**Proteins of the nuclear fraction of rat INS-1E insulinoma cells (rows 1–222 of 9333)**

INS-1E rat insulinoma cells, a common model of pancreatic beta cells, were fractionated into cytoplasmic, membrane and nuclear fractions. This page covers the nuclear fraction. The parent study investigates how TENT5 poly(A) polymerases stabilise insulin mRNA.

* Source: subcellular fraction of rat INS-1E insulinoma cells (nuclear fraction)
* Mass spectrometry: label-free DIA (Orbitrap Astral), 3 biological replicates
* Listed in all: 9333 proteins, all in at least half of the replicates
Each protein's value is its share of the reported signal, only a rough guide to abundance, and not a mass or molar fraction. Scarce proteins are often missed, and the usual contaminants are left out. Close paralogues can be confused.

Actin, beta-like 2 (Actbl2) [D3ZRN3]: 2.3%; Uncharacterized protein (AABR07021573.2) [A0A8I5Y704]: 2.2%; Actin, cytoplasmic 1 (Actb) [P60711]: 2%; ADP/ATP translocase (Slc25a4) [Q6P9Y4]: 1.8%; Peripherin (Prph) [P21807]: 1.7%; Non-selective voltage-gated ion channel VDAC1 (Vdac1) [Q9Z2L0]: 1.5%; Cytochrome c oxidase subunit 2 (Mt-co2) [P00406]: 1.2%; Tubulin beta-3 chain (Tubb3) [Q4QRB4]: 1.1%; Non-selective voltage-gated ion channel VDAC3 (Vdac3) [Q9R1Z0]: 1%; Tubulin alpha chain (ENSRNOG00000070725) [A0A8I6AF82]: 0.97%; Tubulin beta chain (Tubb4a) [A6KQR9]: 0.88%; Probable ATP-dependent RNA helicase DDX5 (Ddx5) [Q6AYI1]: 0.87%; H1.2 linker histone, cluster member (H1f2) [A0A0G2K654]: 0.8%; Heterogeneous nuclear ribonucleoprotein H2 (Hnrnph1) [A0A8I6G5X8]: 0.79%; ADP/ATP translocase 2 (Slc25a5) [Q09073]: 0.77%; Non-selective voltage-gated ion channel VDAC2 (Vdac2) [P81155]: 0.73%; Tubulin alpha-4A chain (Tuba4a) [Q5XIF6]: 0.72%; Heterogeneous nuclear ribonucleoprotein M (Hnrnpm) [Q62826]: 0.71%; Histone H1.1 (H1-1) [D4A3K5]: 0.65%; Splicing factor proline and glutamine rich (Sfpq) [A0ABZ3NND6]: 0.65%; Insulin-1 (Ins1) [P01322]: 0.64%; Tubulin beta-5 chain (Tubb5) [P69897]: 0.6%; Tubulin alpha chain (Tuba1c) [A0A0H2UHM7]: 0.59%; Heterogeneous nuclear ribonucleoprotein A0 (Hnrnpa0) [A0ABK0LU98]: 0.56%; Heterogeneous nuclear ribonucleoprotein K (Hnrnpk) [A0A8L2QEP8]: 0.55%; Alpha-internexin (Ina) [P23565]: 0.46%; Heterogeneous nuclear ribonucleoprotein U (Hnrnpu) [Q6IMY8]: 0.46%; Heterogeneous nuclear ribonucleoproteins A2/B1 (Hnrnpa2b1) [A0ABK0KZ59]: 0.45%.
Synaptotagmin-like protein 4 (Sytl4) [A0A8I5ZMC6]: 0.44%; Non-POU domain-containing octamer-binding protein (Nono) [Q5FVM4]: 0.43%; Clathrin heavy chain (Cltc) [A0ABK0LMT5]: 0.41%; Spliceosome RNA helicase Ddx39b (Ddx39b) [Q63413]: 0.41%; Heterogeneous nuclear ribonucleoprotein A1 (Hnrnpa1) [A0ABK0LIK6]: 0.41%; Large ribosomal subunit protein eL18 (Rpl18) [P12001]: 0.4%; Large ribosomal subunit protein uL22 (Rpl17) [P24049]: 0.39%; Nucleoporin 155 (Nup155) [A0A0G2K7T6]: 0.38%; Serine/arginine-rich splicing factor 2 (Srsf2) [Q6PDU1]: 0.37%; Heterogeneous nuclear ribonucleoprotein F (Hnrnpf) [Q794E4]: 0.33%; Serine/arginine-rich splicing factor 7 (Srsf7) [A0A8I6AFZ5]: 0.3%; Serine and arginine rich splicing factor 3 (Srsf3) [A0A8I6A2P1]: 0.3%; Alpha-actinin-4 (Actn4) [Q9QXQ0]: 0.3%; Cytochrome c oxidase subunit 4 isoform 1, mitochondrial (Cox4i1) [P10888]: 0.29%; Transitional endoplasmic reticulum ATPase (Vcp) [P46462]: 0.29%; Large ribosomal subunit protein uL4 (Rpl4) [F7F7C4]: 0.29%; Small ribosomal subunit protein uS9 (Rps16) [P62250]: 0.29%; Heterochromatin protein 1-binding protein 3 (Hp1bp3) [Q6P747]: 0.29%; Heat shock cognate protein 70, pseudogene 1 (Hsc70-ps1) [M0RCB1]: 0.27%; Large ribosomal subunit protein uL23 (Rpl23al1) [F1LT35]: 0.27%; Adducin 2 (Add2) [F8WFS9]: 0.27%; RNA helicase (Ddx3y) [A0A0G2K9N3]: 0.26%; Small ribosomal subunit protein uS15 (Rps13) [P62278]: 0.26%; Large ribosomal subunit protein eL14 (Rpl14) [Q63507]: 0.26%; Guanine nucleotide-binding protein G(o) subunit alpha (Gnao1) [P59215]: 0.25%; Small ribosomal subunit protein uS10 (Rps20l3) [A0A8I6AG52]: 0.25%; Large ribosomal subunit protein eL21 (LOC134480579) [D3ZPN7]: 0.24%; Myelin expression factor 2 (Myef2) [A0A0G2K402]: 0.24%.
Small ribosomal subunit protein eS8 (Rps8) [P62243]: 0.23%; Large ribosomal subunit protein eL27 (Rpl27) [P61354]: 0.23%; Large ribosomal subunit protein uL30 (Rpl7) [A0ABK0L1D0]: 0.23%; Lamin A/C (Lmna) [A0A0G2K3R2]: 0.22%; Core Histone H2A/H2B/H3 domain-containing protein (A0ABK0LRD2): 0.22%; Small ribosomal subunit protein eS25 (Rps25) [P62853]: 0.22%; Large ribosomal subunit protein uL29 (Rpl35) [P17078]: 0.22%; Large ribosomal subunit protein eL31 (Rpl31) [P62902]: 0.22%; Serine and arginine rich splicing factor 4 (Srsf4) [G3V798]: 0.22%; MICOS complex subunit MIC60 (Immt) [A0A140TAG5]: 0.22%; Large ribosomal subunit protein eL13 (Rpl13) [P41123]: 0.21%; Large ribosomal subunit protein eL24 (Rpl24) [P83732]: 0.21%; GLE1 RNA export mediator (Gle1) [A0A8I6A4N4]: 0.2%; Heat shock cognate 71 kDa protein (Hspa8) [P63018]: 0.2%; Nucleoside diphosphate kinase B (Nme2) [P19804]: 0.2%; Spectrin beta chain (Sptbn1) [A0ABK0L8D0]: 0.2%; Heterogeneous nuclear ribonucleoprotein D0 (Hnrnpd) [Q9JJ54]: 0.2%; Small ribosomal subunit protein uS4 (Rps9) [P29314]: 0.2%; Large ribosomal subunit protein eL8 (Zscan12) [A0A0G2K4Z9]: 0.2%; Chromobox 1 (Cbx1) [A0A8I5ZM96]: 0.2%; Lamin-B1 (Lmnb1) [G3V7U4]: 0.2%; Serine/arginine-rich splicing factor 1 (Srsf1) [A0A8I6GMR8]: 0.2%; Eukaryotic initiation factor 4A-III (Eif4a3) [Q3B8Q2]: 0.2%; Heat shock-related 70 kDa protein 2 (Hspa2) [P14659]: 0.19%; Fibronectin (Fn1) [A0A8I6A5M1]: 0.19%; Small ribosomal subunit protein eS1 (Rps3a) [P49242]: 0.19%; Small ribosomal subunit protein uS8 (Rps15a-ps9) [A0A0G2K6I0]: 0.19%; Large ribosomal subunit protein eL6 (Rpl6) [P21533]: 0.19%.
Small ribosomal subunit protein uS3 (Rps3) [P62909]: 0.19%; Large ribosomal subunit protein uL6 (Rpl9) [P17077]: 0.18%; Spectrin, beta, non-erythrocytic 4 (Sptbn4) [A0A0G2K677]: 0.18%; Large ribosomal subunit protein uL11 (Rpl12) [P23358]: 0.18%; Mitochondrial carrier 2 (Mtch2) [A0A8I6AK45]: 0.18%; Serine/arginine-rich splicing factor 5 (Srsf5) [Q09167]: 0.18%; Large ribosomal subunit protein uL15 (Rpl27a) [P18445]: 0.18%; ATP synthase subunit beta (Atp5f1b) [A0ABK0L609]: 0.18%; Large ribosomal subunit protein eL30 (Rpl30) [P62890]: 0.18%; Cytochrome b-c1 complex subunit 2, mitochondrial (Uqcrc2) [P32551]: 0.18%; Heterogeneous nuclear ribonucleoprotein U-like 2 (Hnrnpul2) [D4ABT8]: 0.18%; Small ribosomal subunit protein eS4 (Rps4x) [P62703]: 0.18%; 60S ribosomal protein L7a (ENSRNOG00000067069) [F1M4C7]: 0.18%; Ras-related protein Rab-14 (Rab14) [A0ABK0LXD4]: 0.17%; Large ribosomal subunit protein uL10 (Rplp0) [P19945]: 0.17%; Heterogeneous nuclear ribonucleoprotein H2 (Hnrnph2) [Q6AY09]: 0.17%; RRM domain-containing protein (A0ABK0L4T4): 0.17%; Heterogeneous nuclear ribonucleoprotein A3 (Hnrnpa3) [Q6URK4]: 0.17%; 14-3-3 protein epsilon (Ywhae) [P62260]: 0.16%; Nucleolin (Ncl) [P13383]: 0.16%; RNA helicase (Ddx17) [E9PT29]: 0.16%; Cytochrome c oxidase subunit 5B, mitochondrial (Cox5b) [P12075]: 0.16%; Actinin, alpha 1 (Actn1) [Q6T487]: 0.16%; Endoplasmic reticulum chaperone BiP (Hspa5) [P06761]: 0.16%; RNA-binding protein 14 (Rbm14) [M0R9Q1]: 0.16%; Small nuclear ribonucleoprotein E (Snrpe) [A0A8I6G8H1]: 0.16%; Splicing factor U2AF subunit (U2af2) [F2Z3T9]: 0.16%; NADH-ubiquinone oxidoreductase 75 kDa subunit, mitochondrial (Ndufs1) [Q66HF1]: 0.16%.
Transcription intermediary factor 1-beta (Trim28) [O08629]: 0.16%; Small ribosomal subunit protein eS30 (Fau) [P62864]: 0.15%; Small ribosomal subunit protein RACK1 (Rack1) [P63245]: 0.15%; Synaptopodin-2 (Synpo2) [D4A702]: 0.15%; RNA-binding protein 3 (Rbm3) [G3V6P6]: 0.15%; Heterogeneous nuclear ribonucleoprotein A/B (Hnrnpab) [A0A8J8XXQ6]: 0.15%; Supervillin (Svil) [A0A8I6GFU3]: 0.15%; Importin subunit beta-1 (Kpnb1) [F2Z3Q8]: 0.15%; Large ribosomal subunit protein uL5 (Rpl11) [P62914]: 0.14%; Cytochrome b-c1 complex subunit 1, mitochondrial (Uqcrc1) [Q68FY0]: 0.14%; Small ribosomal subunit protein uS8 (Rps15a) [P62246]: 0.14%; Small ribosomal subunit protein uS17 (Rps11) [P62282]: 0.14%; Small ribosomal subunit protein uS13 (Rps18) [P62271]: 0.14%; NADH dehydrogenase [ubiquinone] 1 alpha subcomplex subunit 10, mitochondrial (Ndufa10) [Q561S0]: 0.14%; Small ribosomal subunit protein uS2 (Rpsa) [P38983]: 0.14%; Histone-binding protein RBBP7 (Rbbp7) [Q71UF4]: 0.14%; Large ribosomal subunit protein eL22 (Rpl22) [A0A8I5ZZF1]: 0.14%; Large ribosomal subunit protein uL1 (Rpl10a) [P62907]: 0.14%; RNA helicase (Ddx3x) [D4ADE8]: 0.14%; Nucleophosmin (Npm1) [P13084]: 0.13%; Neuroendocrine convertase 2 (Pcsk2) [P28841]: 0.13%; Sodium/potassium-transporting ATPase subunit beta-1 (Atp1b1) [P07340]: 0.13%; Polypyrimidine tract-binding protein 1 (Ptbp1) [Q00438]: 0.13%; U2 small nuclear RNA auxiliary factor 1 (U2af1) [Q3KR55]: 0.13%; Small ubiquitin-related modifier 1 (Sumo1) [Q5I0H3]: 0.13%; TATA-box binding protein associated factor 15 (Taf15) [A0A0G2K3Z7]: 0.13%; Large ribosomal subunit protein uL3 (Rpl3) [P21531]: 0.13%; Small ribosomal subunit protein eS24 (Rps24) [P62850]: 0.13%.
Thyroid hormone receptor-associated protein 3 (Thrap3) [Q5M7V8]: 0.13%; Large ribosomal subunit protein uL14 (Rpl23) [P62832]: 0.13%; Coronin (Coro1b) [A0A8I5ZSU6]: 0.13%; AP-2 complex subunit mu (Ap2m1) [P84092]: 0.13%; Matrin-3 (Matr3) [A0A0G2JSR7]: 0.13%; Small ribosomal subunit protein eS26 (Rps26) [P62856]: 0.13%; NADH dehydrogenase [ubiquinone] iron-sulfur protein 3, mitochondrial (Ndufs3) [D3ZG43]: 0.13%; Heterogeneous nuclear ribonucleoprotein L (Hnrnpl) [F1LQ48]: 0.13%; ATP synthase F(1) complex subunit alpha, mitochondrial (Atp5f1a) [P15999]: 0.13%; Calcium uniporter protein (Mcu) [M0RDI5]: 0.12%; Histone H2A (H2ax) [A0ABK0LP06]: 0.12%; ELAV-like protein 1 (Elavl1) [B5DF91]: 0.12%; RNA binding motif protein 39 (Rbm39) [A0A8J8XIU8]: 0.12%; E3 SUMO-protein ligase RanBP2 (Ranbp2) [A0A8I5YC36]: 0.12%; Small ribosomal subunit protein eS10 (Rps10) [P63326]: 0.12%; Mitochondrial fission regulator 2 (Bclaf1) [A0A0G2JU04]: 0.12%; Elongation factor 1-alpha 1 (Eef1a1) [P62630]: 0.12%; Ras-related protein Rab-3A (Rab3a) [P63012]: 0.12%; Ribosomal protein L10, pseudogene 14 (Rpl10-ps14) [A0A8I5ZQF6]: 0.12%; Sodium/potassium-transporting ATPase subunit alpha-1 (Atp1a1) [P06685]: 0.11%; Small ribosomal subunit protein uS5 (Rps2-ps42) [D3ZAS1]: 0.11%; Pre-mRNA-processing factor 19 (Prpf19) [Q9JMJ4]: 0.11%; Large ribosomal subunit protein uL13 (Rpl13a) [P35427]: 0.11%; Chromobox 3 (Cbx3) [Q5RJK5]: 0.11%; Ribosomal protein L15 (Rpl15l3) [A0A8I6A471]: 0.11%; Large ribosomal subunit protein eL34 (Rpl34) [A6HVR9]: 0.11%; Large ribosomal subunit protein uL2 (Rpl8) [P62919]: 0.11%; von Willebrand factor A domain containing 5B2 (Vwa5b2) [D4A7U5]: 0.11%.
Large ribosomal subunit protein eL13 (Rpl13l1) [A0ABK0LFK0]: 0.11%; cAMP-dependent protein kinase type I-alpha regulatory subunit (Prkar1a) [A0A8I6A621]: 0.11%; Small ribosomal subunit protein eS6 (Rps6) [P62755]: 0.11%; Large ribosomal subunit protein eL15 (Rpl15) [P61314]: 0.11%; Mitochondrial 2-oxoglutarate/malate carrier protein (Slc25a11) [G3V6H5]: 0.11%; Cytochrome c oxidase subunit 6C-2 (Cox6c2) [P11951]: 0.11%; Small ribosomal subunit protein eS27-like (Rps27l) [P24051]: 0.11%; Delta-1-pyrroline-5-carboxylate synthase (Aldh18a1) [A0A8I6AAN3]: 0.11%; Small ribosomal subunit protein uS5 C-terminal domain-containing protein (ENSRNOG00000063280) [A0A8I6ADQ7]: 0.11%; Large ribosomal subunit protein eL20 (Rpl18a) [P62718]: 0.11%; H1.10 linker histone (H1f10) [D3ZIX4]: 0.11%; RNA binding motif protein 12B (Rbm12b) [D3ZM54]: 0.11%; Tubulin beta chain (Tubb6) [A6IXU7]: 0.11%; Sorting and assembly machinery component 50 homolog (Samm50) [Q6AXV4]: 0.11%; Serine/threonine-protein phosphatase PP1-alpha catalytic subunit (Ppp1ca) [P62138]: 0.1%; Endoplasmin (Hsp90b1) [Q66HD0]: 0.1%; Tubulin beta chain (Tubb4b) [G3V7C6]: 0.1%; Protein disulfide-isomerase A3 (Pdia3) [P11598]: 0.1%; TAR DNA-binding protein 43 (Tardbp) [A0A8I6GLU8]: 0.1%; Ribosomal protein L26 (Rpl26) [A0ABK0LX71]: 0.1%; Protein disulfide-isomerase A6 (Pdia6) [A0A8I5Y7R1]: 0.1%; Large ribosomal subunit protein eL38 (Rpl38) [P63174]: 0.1%; Nucleoporin 205 (Nup205) [A0A8I5ZJ67]: 0.099%; Heterogeneous nuclear ribonucleoprotein C (Hnrnpc) [G3V9R8]: 0.098%; Ubiquitin-ribosomal protein eL40 fusion protein (Uba52) [P62986]: 0.098%; AP-2 complex subunit beta (Ap2b1) [P62944]: 0.098%; Outer mitochondrial transmembrane helix translocase (Atad1) [Q505J9]: 0.098%; Chromodomain-helicase-DNA-binding protein 4 (Chd4) [E9PU01]: 0.097%.
Large ribosomal subunit protein eL39 (Rpl39) [P62893]: 0.097%; Large ribosomal subunit protein eL19 (Rpl19) [P84100]: 0.097%; Large ribosomal subunit protein uL18 (Rpl5) [P09895]: 0.097%; Cytokine-like nuclear factor N-PAC (Glyr1) [Q5RKH0]: 0.097%; AP-2 complex subunit alpha (Ap2a1) [D3ZUY8]: 0.097%; Drebrin (Dbn1) [Q07266]: 0.096%; NADH dehydrogenase [ubiquinone] iron-sulfur protein 7, mitochondrial (Ndufs7) [F7ELE5]: 0.096%; Dihydropyrimidinase-related protein 2 (Dpysl2) [A0A8I6ANE0]: 0.095%; 60S ribosomal protein L7a (LOC134483817) [F1M2Q3]: 0.094%; Guanine nucleotide-binding protein subunit beta-4 (Gnb4) [O35353]: 0.094%; Small ribosomal subunit protein eS7 (Rps7) [P62083]: 0.094%; NADH dehydrogenase [ubiquinone] 1 alpha subcomplex subunit 9, mitochondrial (Ndufa9) [Q5BK63]: 0.094%; KH domain-containing, RNA-binding, signal transduction-associated protein 1 (Khdrbs1) [Q91V33]: 0.093%; Transformer-2 protein homolog beta (Tra2b) [P62997]: 0.093%; Nuclear pore complex protein Nup133 (Nup133) [D3Z8B2]: 0.093%; Small ribosomal subunit protein uS11 (Rps14) [P13471]: 0.092%; Insulin-2 (Ins2) [P01323]: 0.092%; Prohibitin-2 (Phb2) [Q5XIH7]: 0.092%; Small ribosomal subunit protein uS5 (Rps2) [P27952]: 0.091%; Serine/arginine repetitive matrix 2 (Srrm2) [A0A8I6A2Y2]: 0.09%; Small ribosomal subunit protein eS17 (Rps17) [P04644]: 0.09%; Poly(rC) binding protein 2 (Pcbp2) [A0A8I6AP00]: 0.09%; Nucleoporin 37 (Nup37) [A0A0G2KAC2]: 0.088%; Small RNA binding exonuclease protection factor La (Ssb) [F7FK94]: 0.088%; Large ribosomal subunit protein eL29 (Rpl29) [P25886]: 0.088%; Large ribosomal subunit protein eL21 (Rpl21l1) [A0A8I6A5T5]: 0.087%.

Splicing and mRNA-processing factors (DDX5, SFPQ, NONO, hnRNPs, SR proteins), linker histones and nucleoporin 155 mark the nuclear content. Mitochondrial proteins (VDACs, ADP/ATP translocases, cytochrome c oxidase subunit 2) and the neuronal intermediate filaments peripherin and alpha-internexin are also highly ranked, so this is a crude nuclear pellet that retains mitochondria and insoluble cytoskeleton.